## st13 ST13, Hsp70-interacting protein, Xenopus tropicalis

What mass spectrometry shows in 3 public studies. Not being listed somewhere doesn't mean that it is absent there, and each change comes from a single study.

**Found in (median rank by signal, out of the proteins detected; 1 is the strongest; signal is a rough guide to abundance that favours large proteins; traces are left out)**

- toe tip with claw [no. 47 of 2100 (1 study)]
- stratum corneum [no. 65 of 290 (1 study)]
- embryo [no. 370 of 1900 (1 study)]
- toe tip [no. 740 of 2300 (1 study)]
- back skin [no. 730 of 2100 (1 study)]

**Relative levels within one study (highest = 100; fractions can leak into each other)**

- toe tip with claw 100, back skin 3, toe tip 3

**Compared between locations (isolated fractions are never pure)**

- clawed inner toe tips vs back skin — Xenopus tropicalis — 32× higher (n=3)